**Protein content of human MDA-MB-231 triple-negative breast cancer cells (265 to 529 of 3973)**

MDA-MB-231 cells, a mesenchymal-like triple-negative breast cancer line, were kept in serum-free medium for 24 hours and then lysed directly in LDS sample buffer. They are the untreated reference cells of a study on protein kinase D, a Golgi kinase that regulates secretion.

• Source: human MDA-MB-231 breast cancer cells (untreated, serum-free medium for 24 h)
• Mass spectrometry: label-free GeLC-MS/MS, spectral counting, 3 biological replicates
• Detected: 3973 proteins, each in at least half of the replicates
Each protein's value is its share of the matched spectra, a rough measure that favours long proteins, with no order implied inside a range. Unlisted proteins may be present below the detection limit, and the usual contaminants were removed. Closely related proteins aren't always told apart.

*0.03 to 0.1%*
gene name,accession,description
AARS1,P49588,"Alanine--tRNA ligase, cytoplasmic"
ABCF1,Q8NE71,ATP-binding cassette sub-family F member 1
ACAT1,P24752,"Acetyl-CoA acetyltransferase, mitochondrial"
ACAT2,Q9BWD1,"Acetyl-CoA acetyltransferase, cytosolic"
ACIN1,Q9UKV3,Apoptotic chromatin condensation inducer in the nucleus
ACO1,P21399,Cytoplasmic aconitate hydratase
ACO2,Q99798,"Aconitate hydratase, mitochondrial"
ACSL4,O60488,Long-chain-fatty-acid--CoA ligase 4
ACTA1/ACTC1/ACTG2/…,P68133,"Actin, alpha skeletal muscle"
ACTR2,P61160,Actin-related protein 2
AGPS,O00116,"Alkyldihydroxyacetonephosphate synthase, peroxisomal"
AKR1B1,P15121,Aldo-keto reductase family 1 member B1
ALCAM,Q13740,CD166 antigen
ALDH9A1,P49189,4-trimethylaminobutyraldehyde dehydrogenase
ANXA11/ANXA13,P50995,Annexin A11
ANXA3,P12429,Annexin A3
APEX1,P27695,DNA repair nuclease/redox regulator APEX1
ARCN1,P48444,Coatomer subunit delta
ARF1,P84077,ADP-ribosylation factor 1
ARHGDIA,P52565,Rho GDP-dissociation inhibitor 1
ARHGDIB,P52566,Rho GDP-dissociation inhibitor 2
ARHGEF1,Q92888,Rho guanine nucleotide exchange factor 1
ARPC1B,O15143,Actin-related protein 2/3 complex subunit 1B
ARPC2,O15144,Actin-related protein 2/3 complex subunit 2
ATP2B1,P20020,Plasma membrane calcium-transporting ATPase 1
ATXN2L,Q8WWM7,Ataxin-2-like protein
CACYBP,Q9HB71,Calcyclin-binding protein
CALM3/CALM2/CALM1/…,P0DP25,Calmodulin-3
CAPG,P40121,Macrophage-capping protein
CAPNS1/CAPNS2,P04632,Calpain small subunit 1
CAPZA1,P52907,F-actin-capping protein subunit alpha-1
CAPZB,P47756,F-actin-capping protein subunit beta
CAST,P20810,Calpastatin
CAT,P04040,Catalase
CAVIN1,Q6NZI2,Caveolae-associated protein 1
CBR1,P16152,Carbonyl reductase [NADPH] 1
CCAR2,Q8N163,Cell cycle and apoptosis regulator protein 2
CCN1,O00622,CCN family member 1
CCT6A,P40227,T-complex protein 1 subunit zeta
CD2AP,Q9Y5K6,CD2-associated protein
CDK1,P06493,Cyclin-dependent kinase 1
CHD4/CHD5,Q14839,Chromodomain-helicase-DNA-binding protein 4
CNDP2,Q96KP4,Cytosolic non-specific dipeptidase
CORO1C/CORO6,Q9ULV4,Coronin-1C
CPD,O75976,Carboxypeptidase D
CPNE1,Q99829,Copine-1
CSDE1,O75534,Cold shock domain-containing protein E1
CTNND1,O60716,Catenin delta-1
CTPS1,P17812,CTP synthase 1
DCTN1,Q14203,Dynactin subunit 1
DDX39B,Q13838,Spliceosome RNA helicase DDX39B
DDX3X/DDX3Y/DDX4,O00571,ATP-dependent RNA helicase DDX3X
DDX46,Q7L014,Probable ATP-dependent RNA helicase DDX46
DHX30,Q7L2E3,ATP-dependent RNA helicase DHX30
DIAPH1,O60610,Protein diaphanous homolog 1
DNM1L,O00429,Dynamin-1-like protein
DNMT1,P26358,DNA (cytosine-5)-methyltransferase 1
DPP3,Q9NY33,Dipeptidyl peptidase 3
DST,Q03001,Dystonin
DYNC1I2/DYNC1I1,Q13409,Cytoplasmic dynein 1 intermediate chain 2
ECPAS,Q5VYK3,Proteasome adapter and scaffold protein ECM29
EEA1,Q15075,Early endosome antigen 1
EEF1D,P29692,Elongation factor 1-delta
EHD2,Q9NZN4,EH domain-containing protein 2
EIF2A,Q9BY44,Eukaryotic translation initiation factor 2A
EIF2S1,P05198,Eukaryotic translation initiation factor 2 subunit 1
EIF2S3/EIF2S3B,P41091,Eukaryotic translation initiation factor 2 subunit 3
EIF3C/EIF3CL,Q99613,Eukaryotic translation initiation factor 3 subunit C
EIF3D,O15371,Eukaryotic translation initiation factor 3 subunit D
EPHA2/EPHA8,P29317,Ephrin type-A receptor 2
EPS8L2,Q9H6S3,Epidermal growth factor receptor kinase substrate 8-like protein 2
ERO1A,Q96HE7,ERO1-like protein alpha
ERP29,P30040,Endoplasmic reticulum resident protein 29
ESYT2,A0FGR8,Extended synaptotagmin-2
FABP5,Q01469,Fatty acid-binding protein 5
FAM120A,Q9NZB2,Constitutive coactivator of PPAR-gamma-like protein 1
FH,P07954,"Fumarate hydratase, mitochondrial"
FLII,Q13045,Protein flightless-1 homolog
FXR1,P51114,RNA-binding protein FXR1
GART,P22102,Trifunctional purine biosynthetic protein adenosine-3
GBE1,Q04446,"1,4-alpha-glucan-branching enzyme"
GFPT1,Q06210,Glutamine--fructose-6-phosphate aminotransferase [isomerizing] 1
GNAI2/GNAT1/GNAT2/…,P04899,Guanine nucleotide-binding protein G(i) subunit alpha-2
GNB1,P62873,Guanine nucleotide-binding protein G(I)/G(S)/G(T) subunit beta-1
GOT1,P17174,"Aspartate aminotransferase, cytoplasmic"
GOT2,P00505,"Aspartate aminotransferase, mitochondrial"
GSN/DNAI7,P06396,Gelsolin
GSTO1,P78417,Glutathione S-transferase omega-1
GSTP1,P09211,Glutathione S-transferase P
GTF2I/GTF2IRD2/GTF2IRD2B,P78347,General transcription factor II-I
HDGF,P51858,Hepatoma-derived growth factor
HDLBP,Q00341,Vigilin
HLA-A,P04439,"HLA class I histocompatibility antigen, A alpha chain"
HNRNPA3,P51991,Heterogeneous nuclear ribonucleoprotein A3
HNRNPD,Q14103,Heterogeneous nuclear ribonucleoprotein D0
HNRNPF,P52597,Heterogeneous nuclear ribonucleoprotein F
HNRNPUL1,Q9BUJ2,Heterogeneous nuclear ribonucleoprotein U-like protein 1
HNRNPUL2,Q1KMD3,Heterogeneous nuclear ribonucleoprotein U-like protein 2
HSD17B10,Q99714,3-hydroxyacyl-CoA dehydrogenase type-2
HSD17B4,P51659,Peroxisomal multifunctional enzyme type 2
HSPE1,P61604,"10 kDa heat shock protein, mitochondrial"
IARS2,Q9NSE4,"Isoleucine--tRNA ligase, mitochondrial"
IDH1,O75874,Isocitrate dehydrogenase [NADP] cytoplasmic
IFI16,Q16666,Gamma-interferon-inducible protein 16
IGF2R,P11717,Cation-independent mannose-6-phosphate receptor
ILF2,Q12905,Interleukin enhancer-binding factor 2
IMMT,Q16891,MICOS complex subunit MIC60
INF2,Q27J81,Inverted formin-2
ITGA3,P26006,Integrin alpha-3
ITPR3,Q14573,"Inositol 1,4,5-trisphosphate-gated calcium channel ITPR3"
KARS1,Q15046,Lysine--tRNA ligase
KLC1,Q07866,Kinesin light chain 1
KPNA2,P52292,Importin subunit alpha-1
LAMA5,O15230,Laminin subunit alpha-5
LAP3,P28838,Cytosol aminopeptidase
LASP1,Q14847,LIM and SH3 domain protein 1
LDLR,P01130,Low-density lipoprotein receptor
LGALS1,P09382,Galectin-1
LMNB2,Q03252,Lamin-B2
LMO7,Q8WWI1,LIM domain only protein 7
LRRC59,Q96AG4,Leucine-rich repeat-containing protein 59
MACROH2A1,O75367,Core histone macro-H2A.1
MAGED2/TRO,Q9UNF1,Melanoma-associated antigen D2
MANF,P55145,Mesencephalic astrocyte-derived neurotrophic factor
MAPRE1,Q15691,Microtubule-associated protein RP/EB family member 1
MCM3,P25205,DNA replication licensing factor MCM3
MCM7,P33993,DNA replication licensing factor MCM7
MKI67,P46013,Proliferation marker protein Ki-67
MTDH,Q86UE4,Protein LYRIC
MYBBP1A,Q9BQG0,Myb-binding protein 1A
MYH10,P35580,Myosin-10
MYL12A/MYL12B,P19105,Myosin regulatory light chain 12A
MYL6,P60660,Myosin light polypeptide 6
NAP1L1,P55209,Nucleosome assembly protein 1-like 1
NARS1,O43776,"Asparagine--tRNA ligase, cytoplasmic"
NCAPD2/FKBP4,Q15021,Condensin complex subunit 1
NCAPG,Q9BPX3,Condensin complex subunit 3
NONO,Q15233,Non-POU domain-containing octamer-binding protein
NOP2,P46087,28S rRNA (cytosine(4447)-C(5))-methyltransferase
NOP56,O00567,Nucleolar protein 56
NSUN2,Q08J23,RNA cytosine C(5)-methyltransferase NSUN2
NUDC,Q9Y266,Nuclear migration protein nudC
NUP155,O75694,Nuclear pore complex protein Nup155
NUP93,Q8N1F7,Nuclear pore complex protein Nup93
OAT,P04181,"Ornithine aminotransferase, mitochondrial"
OGDH,Q02218,2-oxoglutarate dehydrogenase complex component E1
OLA1,Q9NTK5,Obg-like ATPase 1
P4HA1,P13674,Prolyl 4-hydroxylase subunit alpha-1
PAICS,P22234,Bifunctional phosphoribosylaminoimidazole carboxylase/phosphoribosylaminoimidazole succinocarboxamide synthetase
PAK2/PAK3,Q13177,Serine/threonine-protein kinase PAK 2
PARK7,Q99497,Parkinson disease protein 7
PC,P11498,"Pyruvate carboxylase, mitochondrial"
PCBP1,Q15365,Poly(rC)-binding protein 1
PCBP2/PCBP3,Q15366,Poly(rC)-binding protein 2
PCNA,P12004,Proliferating cell nuclear antigen
PDIA6,Q15084,Protein disulfide-isomerase A6
PEBP1,P30086,Phosphatidylethanolamine-binding protein 1
PGLS,O95336,6-phosphogluconolactonase
PHB1,P35232,Prohibitin 1
PHGDH,O43175,D-3-phosphoglycerate dehydrogenase
PNP,P00491,Purine nucleoside phosphorylase
PRDX2,P32119,Peroxiredoxin-2
PRDX3,P30048,"Thioredoxin-dependent peroxide reductase, mitochondrial"
PRMT1/PRMT8,Q99873,Protein arginine N-methyltransferase 1
PRRC2C,Q9Y520,Protein PRRC2C
PSMA6,P60900,Proteasome subunit alpha type-6
PSMC1,P62191,26S proteasome regulatory subunit 4
PSMC2,P35998,26S proteasome regulatory subunit 7
PSMC3,P17980,26S proteasome regulatory subunit 6A
PSMC4,P43686,26S proteasome regulatory subunit 6B
PSMC5,P62195,26S proteasome regulatory subunit 8
PSMC6,P62333,26S proteasome regulatory subunit 10B
PSMD11,O00231,26S proteasome non-ATPase regulatory subunit 11
PSMD12,O00232,26S proteasome non-ATPase regulatory subunit 12
PSMD3,O43242,26S proteasome non-ATPase regulatory subunit 3
PSME1,Q06323,Proteasome activator complex subunit 1
PTBP1,P26599,Polypyrimidine tract-binding protein 1
PTPN11,Q06124,Tyrosine-protein phosphatase non-receptor type 11
RAB14,P61106,Ras-related protein Rab-14
RAB1B/RAB1C,Q9H0U4,Ras-related protein Rab-1B
RAB7A,P51149,Ras-related protein Rab-7a
RAC1/RAC3,P63000,Ras-related C3 botulinum toxin substrate 1
RAN,P62826,GTP-binding nuclear protein Ran
RBBP7,Q16576,Histone-binding protein RBBP7
RBM14,Q96PK6,RNA-binding protein 14
RBM39,Q14498,RNA-binding protein 39
RNPEP,Q9H4A4,Aminopeptidase B
RPA1,P27694,Replication protein A 70 kDa DNA-binding subunit
RPL10A,P62906,Large ribosomal subunit protein uL1
RPL12,P30050,Large ribosomal subunit protein uL11
RPL13,P26373,Large ribosomal subunit protein eL13
RPL13A/RPL13AP3,P40429,Large ribosomal subunit protein uL13
RPL27,P61353,Large ribosomal subunit protein eL27
RPL6,Q02878,Large ribosomal subunit protein eL6
RPL7,P18124,Large ribosomal subunit protein uL30
RPLP0/RPLP0P6,P05388,Large ribosomal subunit protein uL10
RPLP2/RPLP1,P05387,Large ribosomal subunit protein P2
RPN2,P04844,Dolichyl-diphosphooligosaccharide--protein glycosyltransferase subunit 2
RPS10/RPS10P5,P46783,Small ribosomal subunit protein eS10
RPS11,P62280,Small ribosomal subunit protein uS17
RPS13,P62277,Small ribosomal subunit protein uS15
RPS14,P62263,Small ribosomal subunit protein uS11
RPS16,P62249,Small ribosomal subunit protein uS9
RPS18,P62269,Small ribosomal subunit protein uS13
RPS19,P39019,Small ribosomal subunit protein eS19
RPS2,P15880,Small ribosomal subunit protein uS5
RPS6,P62753,Small ribosomal subunit protein eS6
RPS7,P62081,Small ribosomal subunit protein eS7
RPS8,P62241,Small ribosomal subunit protein eS8
RUVBL1,Q9Y265,RuvB-like 1
RUVBL2,Q9Y230,RuvB-like 2
S100A10,P60903,Protein S100-A10
SARS1,P49591,"Serine--tRNA ligase, cytoplasmic"
SART3,Q15020,"Spliceosome associated factor 3, U4/U6 recycling protein"
SDCBP,O00560,Syntenin-1
SDHA,P31040,"Succinate dehydrogenase [ubiquinone] flavoprotein subunit, mitochondrial"
SEC24C,P53992,Protein transport protein Sec24C
SEC31A,O94979,Protein transport protein Sec31A
SEPTIN2,Q15019,Septin-2
SEPTIN7/SEPTIN14,Q16181,Septin-7
SEPTIN9,Q9UHD8,Septin-9
SERPINB1,P30740,Leukocyte elastase inhibitor
SF3A1,Q15459,Splicing factor 3A subunit 1
SF3B2,Q13435,Splicing factor 3B subunit 2
SHMT2,P34897,"Serine hydroxymethyltransferase, mitochondrial"
SLC25A13,Q9UJS0,"Electrogenic aspartate/glutamate antiporter SLC25A13, mitochondrial"
SLC25A3,Q00325,Solute carrier family 25 member 3
SMARCA5,O60264,SWI/SNF-related matrix-associated actin-dependent regulator of chromatin subfamily A member 5
SMC1A,Q14683,Structural maintenance of chromosomes protein 1A
SMC2,O95347,Structural maintenance of chromosomes protein 2
SMC3,Q9UQE7,Structural maintenance of chromosomes protein 3
SMC4,Q9NTJ3,Structural maintenance of chromosomes protein 4
SOD2,P04179,"Superoxide dismutase [Mn], mitochondrial"
SQSTM1,Q13501,Sequestosome-1
SRP68,Q9UHB9,Signal recognition particle subunit SRP68
SRP72,O76094,Signal recognition particle subunit SRP72
SRRM2,Q9UQ35,Serine/arginine repetitive matrix protein 2
SRSF1,Q07955,Serine/arginine-rich splicing factor 1
STAT1/STAT4,P42224,Signal transducer and activator of transcription 1-alpha/beta
STAT3,P40763,Signal transducer and activator of transcription 3
STRAP,Q9Y3F4,Serine-threonine kinase receptor-associated protein
THRAP3,Q9Y2W1,Thyroid hormone receptor-associated protein 3
TJP2,Q9UDY2,Tight junction protein 2
TNPO1,Q92973,Transportin-1
TOMM34,Q15785,Mitochondrial import receptor subunit TOM34
TOP1/TOP1MT,P11387,DNA topoisomerase 1
TOP2A,P11388,DNA topoisomerase 2-alpha
TPD52L2,O43399,Tumor protein D54
TPM4/CCDC57,P67936,Tropomyosin alpha-4 chain
TRIM25,Q14258,E3 ubiquitin/ISG15 ligase TRIM25
TUFM,P49411,"Elongation factor Tu, mitochondrial"
TXNDC5,Q8NBS9,Thioredoxin domain-containing protein 5
UBA6,A0AVT1,Ubiquitin-like modifier-activating enzyme 6
UBAP2L,Q14157,Ubiquitin-associated protein 2-like
UGDH,O60701,UDP-glucose 6-dehydrogenase
UGGT1,Q9NYU2,UDP-glucose:glycoprotein glucosyltransferase 1
UNC13D,Q70J99,Protein unc-13 homolog D
UTRN,P46939,Utrophin
VAT1,Q99536,Synaptic vesicle membrane protein VAT-1 homolog
VDAC2,P45880,Non-selective voltage-gated ion channel VDAC2
VPS35,Q96QK1,Vacuolar protein sorting-associated protein 35
WARS1,P23381,"Tryptophan--tRNA ligase, cytoplasmic"
YARS1,P54577,"Tyrosine--tRNA ligase, cytoplasmic"
YWHAB,P31946,14-3-3 protein beta/alpha
YWHAQ,P27348,14-3-3 protein theta